== Triosephosphate isomerase (tpiA), Akkermansia muciniphila [B2UP29] ==

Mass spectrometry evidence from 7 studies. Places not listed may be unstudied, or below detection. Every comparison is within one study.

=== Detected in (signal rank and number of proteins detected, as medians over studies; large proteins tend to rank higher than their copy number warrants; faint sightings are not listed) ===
- cultured cells | #230 of 1300 (5 studies, 7 to 550)
- feces (Mus musculus with Bacteroides caecimuris with Akkermansia muciniphila) | #1200 of 3900 (1 study)

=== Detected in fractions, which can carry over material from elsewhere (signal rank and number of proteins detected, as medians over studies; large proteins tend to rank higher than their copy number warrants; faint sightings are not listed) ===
- cultured cells, EV-free supernatant | #43 of 1000 (1 study)
- cultured cells, extracellular vesicles | #360 of 1200 (1 study)

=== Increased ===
- added Akkermansia muciniphila vs Bacteroides caecimuris alone, in control mice — feces of gnotobiotic mice colonized with Bacteroides caecimuris — quantified only in wild type, +Akkermansia (n=6)
- added Akkermansia muciniphila vs Bacteroides caecimuris alone, in Hsp60-deleted mice — feces of gnotobiotic mice colonized with Bacteroides caecimuris — quantified only in Hsp60 deletion, +Akkermansia (n=6)

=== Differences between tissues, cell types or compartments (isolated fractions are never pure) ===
- extracellular vesicles vs EV-free supernatant — secreted fractions of Akkermansia muciniphila culture medium — 14x lower (n=3)